Title: Beta-galactosidase (GLB1) in Homo sapiens (entries 1 to 247 of 991)

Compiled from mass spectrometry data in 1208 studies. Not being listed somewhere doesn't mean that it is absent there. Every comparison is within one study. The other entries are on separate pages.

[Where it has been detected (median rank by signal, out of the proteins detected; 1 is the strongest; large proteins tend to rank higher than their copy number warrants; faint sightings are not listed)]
- anterior lens capsule | rank 140 of 5500 (1 study)
- cultured adipocytes | rank 160 of 6000 (1 study)
- iPSC-derived midbrain progenitor cells | rank 170 of 6700 (1 study)
- induced hepatocytes | rank 170 of 5900 (1 study)
- hepatocyte-like cells | rank 160 of 3300 (1 study)
- DKFZ-BT66 cells | rank 250 of 5700 (1 study)
- stem cell-derived cardiomyocyte aggregates | rank 210 of 4000 (1 study)
- lentoid bodies | rank 320 of 8700 (1 study)
- iPSC-derived endothelial cells | rank 290 of 6700 (1 study)
- iPSC-derived microglia | rank 250 of 4800 (4 studies, 36 to 660)
- myospheres | rank 180 of 2500 (1 study)
- jejunum | rank 49 of 160 (1 study)
- pancreatic β-like cell spheroids | rank 200 of 2400 (1 study)
- iPSC-derived retinal pigment epithelium | rank 350 of 7600 (1 study)
- proximal tubular epithelial cells | rank 320 of 6400 (1 study)
- DKFZ-BT40 cells | rank 340 of 5600 (1 study)
- HEK293 Flp-In cells | rank 430 of 8400 (1 study)
- HBLAK cells | rank 250 of 2400 (1 study)
- lung microvascular endothelial cells | rank 360 of 4600 (1 study)
- blood outgrowth endothelial cells | rank 490 of 8300 (1 study)
- iPSC-derived macrophages | rank 370 of 4500 (4 studies, 310 to 610)
- ReN-derived astrocytes | rank 270 of 2300 (1 study)
- synovial fibroblasts | rank 430 of 6000 (1 study)
- microglia | rank 480 of 7200 (1 study)
- choroid plexus organoids | rank 470 of 6300 (1 study)
- cardiac endothelial cells | rank 540 of 8400 (1 study)
- liver endothelial cells | rank 550 of 8400 (1 study)
- circulating osteoprogenitor cells | rank 320 of 2900 (1 study)
- endothelial colony forming cells | rank 550 of 8300 (1 study)
- iPSC-derived astrocytes | rank 510 of 6800 (4 studies, 67 to 570)
- adrenal gland | rank 500 of 6300 (3 studies, 330 to 860)
- adrenal medulla | rank 310 of 2400 (1 study)
- EA.hy926 cells | rank 570 of 7900 (2 studies, 520 to 630)
- retinal pigment epithelium | rank 560 of 7100 (1 study)
- RCC4 cells | rank 550 of 6300 (1 study)
- urine | rank 190 of 730 (15 studies, middle half 160 to 220)
- kidney endothelial cells | rank 670 of 8500 (1 study)
- ARPE-19 cells | rank 590 of 6600 (2 studies, 580 to 610)
- skeletal muscle myotubes | rank 430 of 3400 (2 studies, 410 to 450)
- bone marrow mesenchymal stromal cells | rank 520 of 4800 (2 studies, 250 to 800)
- hepatic progenitor cells | rank 440 of 3400 (1 study)
- lung endothelial cells | rank 710 of 8500 (1 study)
- astrocytes (Homo sapiens with Human immunodeficiency virus 1 with Severe acute respiratory syndrome coronavirus 2) | rank 600 of 5600 (1 study)
- placenta barrier model | rank 680 of 7000 (1 study)
- pancreatic duct-like organoids | rank 590 of 5200 (2 studies, 290 to 880)
- adipose tissue mast cells | rank 450 of 3000 (1 study)
- skin-derived mast cells | rank 520 of 4100 (1 study)
- differentiated neurons | rank 480 of 3200 (1 study)
- 1411H cells | rank 390 of 2100 (1 study)
- medulla-derived Silk-Ovarioids | rank 210 of 580 (1 study)
- colorectal cancer organoids | rank 690 of 6200 (3 studies, 640 to 900)
- bone marrow-derived mesenchymal stromal cells | rank 230 of 650 (1 study)
- intestinal organoid monolayers (Homo sapiens with microbial community) | rank 720 of 6300 (1 study)
- astrocytes (Homo sapiens with Severe acute respiratory syndrome coronavirus 2) | rank 680 of 5600 (1 study)
- cardiac fibroblasts | rank 510 of 3200 (2 studies, 460 to 560)
- N/TERT-1 keratinocytes | rank 760 of 6900 (1 study)
- Tig120 fibroblasts | rank 540 of 3500 (1 study)
- skin mast cells | rank 500 of 2900 (1 study)
- brain endothelial cells | rank 860 of 8500 (1 study)
- Caco-2 cells | rank 660 of 4900 (6 studies, 380 to 1500)
- brown adipocytes | rank 530 of 3100 (1 study)
- AML blasts | rank 730 of 5800 (2 studies, 360 to 1100)
- HepAD38 cells | rank 640 of 4400 (1 study)
- C3A cells | rank 590 of 3400 (1 study)
- coronary artery endothelial cells | rank 630 of 3900 (4 studies, 470 to 1100)
- hepatic stellate cells | rank 810 of 6400 (1 study)
- feces | rank 250 of 610 (1 study)
- pericytes | rank 830 of 6500 (1 study)
- internal thoracic artery endothelial cells | rank 570 of 3000 (1 study)
- acute myeloid leukemia cells | rank 690 of 4300 (1 study)
- NCI-H292 cells | rank 480 of 2000 (1 study)
- fibroblasts (Homo sapiens with Human betaherpesvirus 5) | rank 880 of 6900 (1 study)
- kidney tubulointerstitium | rank 880 of 6800 (1 study)
- sweat | rank 330 of 920 (2 studies, 320 to 330)
- cortex-derived Silk-Ovarioids | rank 260 of 580 (1 study)
- liver metastasis | rank 910 of 7000 (1 study)
- CD8+ T cell clones | rank 580 of 2800 (1 study)
- metastatic pancreatic ductal adenocarcinoma tumor | rank 930 of 7000 (1 study)
- kidney tubular epithelial cells | rank 1100 of 9200 (1 study)
- intestinal epithelial cell monolayers | rank 830 of 5500 (1 study)
- low-grade serous ovarian cancer cells | rank 650 of 3400 (1 study)
- valve interstitial cells | rank 1000 of 7600 (1 study)
- organotypic epidermis | rank 950 of 6700 (1 study)
- KM12SM cells | rank 950 of 6700 (1 study)
- SK-N-BE(2) cells | rank 1000 of 7600 (1 study)
- cardiac organoids | rank 850 of 5200 (2 studies, 760 to 930)
- dermal fibroblasts | rank 860 of 5300 (10 studies, middle half 550 to 1100)
- pelvis bone marrow | rank 870 of 5500 (1 study)
- peripheral blood leukocytes | rank 760 of 4100 (1 study)
- LS1034 cells | rank 1100 of 7900 (1 study)
- endometrium | rank 760 of 4000 (1 study)
- stem cell-derived islets | rank 840 of 4700 (1 study)
- iPSC-derived dopaminergic neurons | rank 1100 of 8800 (1 study)
- vertebra bone marrow | rank 910 of 5400 (1 study)
- HUVEC | rank 970 of 6000 (7 studies, 340 to 1500)
- pericytes (Homo sapiens with Human immunodeficiency virus 1 with Severe acute respiratory syndrome coronavirus 2) | rank 1000 of 6500 (1 study)
- enteroids | rank 1000 of 6300 (1 study)
- D283 Med cells | rank 1200 of 9600 (1 study)
- endometrial stromal cells | rank 450 of 1300 (1 study)
- pericytes (Homo sapiens with Severe acute respiratory syndrome coronavirus 2) | rank 1000 of 6500 (1 study)
- hESC-derived organoids | rank 1100 of 7200 (1 study)
- TT cells | rank 1200 of 8100 (1 study)
- monocyte-derived macrophages | rank 800 of 3900 (10 studies, middle half 610 to 880)
- dental pulp stem cells | rank 850 of 4400 (1 study)
- T47D cells | rank 840 of 4300 (8 studies, middle half 640 to 1600)
- KM12C cells | rank 1100 of 6800 (1 study)
- Mono-Mac-6 cells | rank 1000 of 6000 (1 study)
- urothelial tumor cells | rank 800 of 3700 (1 study)
- semen | rank 460 of 1300 (2 studies, 250 to 670)
- kidney cortex | rank 890 of 4600 (2 studies, 870 to 910)
- NB1 cells | rank 1200 of 8300 (2 studies, 1000 to 1400)
- HFF-1 cells (Homo sapiens with Human betaherpesvirus 5) | rank 940 of 5100 (1 study)
- macrophages | rank 800 of 3600 (2 studies, 750 to 850)
- SNU-387 cells | rank 1100 of 6300 (2 studies, 480 to 1600)
- peripheral blood AML blasts | rank 1000 of 5500 (1 study)
- UMRC-2 cells | rank 660 of 2400 (1 study)
- OVCAR-3 cells | rank 1300 of 8700 (2 studies, 980 to 1500)
- aortic endothelial cells | rank 1100 of 6100 (2 studies, 770 to 1400)
- peripheral blood leukemia cells | rank 1000 of 5600 (3 studies, 960 to 1100)
- NCH82 cells | rank 700 of 2600 (1 study)
- patient-derived tumoroids | rank 1100 of 6600 (1 study)
- brain organoids (Homo sapiens with Oropouche virus) | rank 1000 of 5200 (1 study)
- Hep3B2.1-7 cells | rank 1100 of 6600 (1 study)
- cancer-associated fibroblasts | rank 1100 of 6700 (2 studies, 680 to 1600)
- Huh7 cells (Homo sapiens with SARS coronavirus) | rank 1100 of 6500 (1 study)
- bone marrow stromal cells | rank 750 of 2800 (2 studies, 650 to 840)
- nasal epithelium ALI culture | rank 920 of 4300 (1 study)
- cervical squamous cell carcinoma cells | rank 1100 of 6300 (1 study)
- NCI-H660 cells | rank 1400 of 9500 (1 study)
- oocytes | rank 630 of 1900 (1 study)
- pancreatic cancer cells | rank 1100 of 6300 (3 studies, 550 to 3100)
- cytotrophoblast progenitor cells | rank 780 of 2900 (1 study)
- bone marrow stromal stem cells | rank 880 of 3700 (1 study)
- iPSC-derived podocytes | rank 850 of 3400 (1 study)
- seminal plasma | rank 410 of 780 (1 study)
- colon organoids | rank 850 of 3300 (3 studies, 800 to 4600)
- myoblasts (Homo sapiens with Zika virus) | rank 840 of 3300 (1 study)
- H460 cells | rank 1200 of 6500 (1 study)
- mammary epithelial and breast cancer cell lines | rank 970 of 4300 (1 study)
- HepG2 cells | rank 1100 of 5800 (21 studies, middle half 790 to 1700)
- jejunal enteroids | rank 1200 of 6700 (1 study)
- WI-38 cells | rank 750 of 2500 (1 study)
- nasal epithelium ALI culture (Homo sapiens with Severe acute respiratory syndrome coronavirus 2) | rank 990 of 4300 (1 study)
- colorectal tumor | rank 1100 of 5100 (4 studies, 1100 to 1200)
- SW1463 cells | rank 1400 of 8600 (1 study)
- bronchial epithelial cells (Homo sapiens with Severe acute respiratory syndrome-related coronavirus) | rank 1100 of 5400 (1 study)
- 3D bone model | rank 890 of 3300 (1 study)
- cardiac microtissue | rank 890 of 3300 (1 study)
- Calu-3 cells | rank 1300 of 7400 (2 studies, 1200 to 1500)
- Calu-3 cells (Homo sapiens with Severe acute respiratory syndrome coronavirus 2) | rank 1300 of 7400 (4 studies, 1200 to 1600)
- HCA2 fibroblasts | rank 690 of 2000 (1 study)
- SK-N-SH cells | rank 900 of 3300 (1 study)
- MCF7 and T47D cells | rank 1400 of 7400 (1 study)
- iPSC-derived myoblasts | rank 1200 of 5700 (1 study)
- LS180 cells | rank 1600 of 11000 (1 study)
- MDA-MB-415 cells | rank 1000 of 4000 (1 study)
- HepaRG cells | rank 750 of 2200 (3 studies, 520 to 840)
- olfactory neuroepithelial cells | rank 860 of 2900 (1 study)
- Huh7 cells (Homo sapiens with Dengue virus) | rank 680 of 1800 (1 study)
- granulosa cells | rank 1000 of 4000 (4 studies, 980 to 1100)
- iPSC-derived cardiomyocytes | rank 1100 of 4600 (8 studies, middle half 900 to 1300)
- umbilical vein endothelial cells | rank 1000 of 4100 (6 studies, 480 to 1300)
- HFFF-TERT fibroblasts (Homo sapiens with human cytomegalovirus) | rank 1200 of 5800 (1 study)
- rectal cancer | rank 1000 of 4000 (1 study)
- U-87 MG cells | rank 1400 of 7400 (3 studies, 730 to 1700)
- CHLA-266 cells | rank 840 of 2700 (1 study)
- myotubes | rank 810 of 2500 (3 studies, 700 to 1400)
- ovarian carcinoma | rank 1100 of 4400 (1 study)
- air-liquid interface bronchial epithelial cultures (Homo sapiens with Rhinovirus C) | rank 710 of 1900 (1 study)
- glioma stem cells | rank 1400 of 7000 (3 studies, 1300 to 3400)
- leukemic stem/progenitor cells | rank 1400 of 7800 (1 study)
- MRC-5 cells (Homo sapiens with Simian adenovirus Y25 with Severe acute respiratory syndrome coronavirus 2) | rank 1300 of 5900 (1 study)
- PL-21 cells | rank 1200 of 5700 (1 study)
- iPSC-derived cortical neurons | rank 1200 of 5500 (2 studies, 1100 to 1400)
- Hs 578T cells | rank 1300 of 5800 (1 study)
- glioblastoma stem cells | rank 900 of 2900 (2 studies, 580 to 1200)
- liver spheroids | rank 1300 of 5900 (1 study)
- LNCaP cells | rank 1300 of 6000 (7 studies, 410 to 2800)
- HFF-1 cells | rank 1100 of 4700 (4 studies, 1100 to 1900)
- germinal vesicle oocytes | rank 1300 of 6000 (1 study)
- patient-derived glioblastoma cells | rank 1100 of 4100 (1 study)
- iPSC-derived neurons | rank 1400 of 6800 (6 studies, 580 to 2100)
- Caco-2 cells (Homo sapiens with Severe acute respiratory syndrome coronavirus 2) | rank 1200 of 5100 (4 studies, 1000 to 1700)
- intestine | rank 860 of 2600 (1 study)
- jejunal enterocytes | rank 1300 of 6200 (1 study)
- myoblasts | rank 880 of 2700 (2 studies, 770 to 990)
- kidney | rank 940 of 3100 (8 studies, middle half 850 to 1200)
- neuroblastoma cells | rank 480 of 800 (1 study)
- MM6 cells | rank 1300 of 5900 (1 study)
- OVCAR-8 cells | rank 1300 of 6000 (3 studies, 1300 to 2700)
- pelvis | rank 1300 of 5400 (1 study)
- articular chondrocytes | rank 1100 of 4000 (2 studies, 410 to 1800)
- skin fibroblasts | rank 1100 of 3900 (10 studies, middle half 870 to 1400)
- U937 cells | rank 1300 of 5400 (6 studies, 790 to 2800)
- cerebral organoids | rank 1400 of 6500 (6 studies, 550 to 1700)
- SUIT-2.028 cells | rank 730 of 1700 (1 study)
- VCaP cells | rank 1400 of 6300 (2 studies, 990 to 1800)
- NCI-H838 cells | rank 980 of 3100 (1 study)
- cholangiocytes | rank 1500 of 7500 (1 study)
- urothelial tumoroids | rank 1100 of 3800 (1 study)
- pancreatic cancer cell lines | rank 1000 of 3500 (1 study)
- THP-1 cells | rank 1300 of 5100 (15 studies, middle half 1200 to 1800)
- neuroepithelial stem cells | rank 1000 of 3200 (1 study)
- pancreatic islets | rank 1300 of 5200 (2 studies)
- VM-Cub-1 cells | rank 870 of 2400 (1 study)
- mesenchymal stem cells | rank 1200 of 4800 (4 studies, 280 to 3100)
- UPMM2 cells | rank 970 of 3000 (1 study)
- fibroblasts | rank 1300 of 5700 (6 studies, 900 to 3200)
- MCF7-TR cells | rank 1000 of 3100 (1 study)
- SK-N-SH cells (Homo sapiens with Japanese encephalitis virus) | rank 1000 of 3200 (1 study)
- SeAx cells | rank 1100 of 3500 (1 study)
- WM239A cells | rank 1500 of 7200 (1 study)
- HCC1937 cells | rank 1100 of 4100 (1 study)
- brain microvascular endothelial cells | rank 1300 of 4900 (5 studies, 1200 to 1900)
- AML cells | rank 1400 of 5800 (4 studies, 900 to 2100)
- liver | rank 1200 of 4700 (19 studies, middle half 940 to 1300)
- bile duct | rank 1200 of 4600 (1 study)
- OV231 cells | rank 1500 of 7200 (1 study)
- PSN1 cells | rank 1700 of 8900 (1 study)
- mesangial cells | rank 1500 of 6800 (1 study)
- hepatocytes | rank 1100 of 3500 (7 studies, 890 to 1500)
- SK-N-SH cells (Homo sapiens with West Nile virus) | rank 1100 of 3200 (1 study)
- MEG-01 cells | rank 1600 of 7300 (2 studies, 590 to 2600)
- low-grade serous ovarian carcinoma cell lines | rank 1400 of 5500 (1 study)
- MM.1S cells | rank 1400 of 5600 (8 studies, middle half 1100 to 1900)
- Burkitt lymphoma tumor | rank 1300 of 4900 (1 study)
- primary hepatocytes | rank 1400 of 5400 (2 studies, 1200 to 1600)
- C-28/I2 cells | rank 1200 of 3800 (1 study)
- hCMEC/D3 cells | rank 1400 of 5500 (2 studies, 1000 to 1800)
- skin tumor | rank 1500 of 6500 (1 study)
- monocytes (Homo sapiens with Zika virus) | rank 1000 of 2800 (1 study)
- HT-29 cells | rank 1800 of 9100 (3 studies, 1700 to 3900)
- thyroid gland | rank 1200 of 4100 (2 studies, 1000 to 1400)
- H441 cells | rank 1700 of 7600 (3 studies, 1600 to 1900)
- kidney organoids | rank 1200 of 3800 (2 studies, 1100 to 1200)
- hepatocyte spheroids | rank 1100 of 3200 (3 studies, 880 to 1300)
- endothelial cells | rank 1300 of 4300 (1 study)
- Huh7 cells (Homo sapiens with MERS coronavirus) | rank 1600 of 6900 (1 study)
- limbal epithelial stem cells | rank 1200 of 4100 (1 study)
- neural stem cells | rank 1800 of 8400 (2 studies, 1700 to 1900)
- 3D intestinal model | rank 630 of 1100 (1 study)
- NIH:OVCAR-3 cells | rank 1400 of 4900 (1 study)
- CD34+ hematopoietic stem/progenitor cells | rank 1600 of 7000 (1 study)
- foreskin fibroblasts | rank 1100 of 3000 (3 studies, 680 to 2400)
- platelets | rank 1100 of 3300 (6 studies, 810 to 2000)
- LGG275 astrocytoma cells | rank 1400 of 5300 (1 study)
- MRC-5 cells | rank 1200 of 3500 (3 studies, 420 to 1900)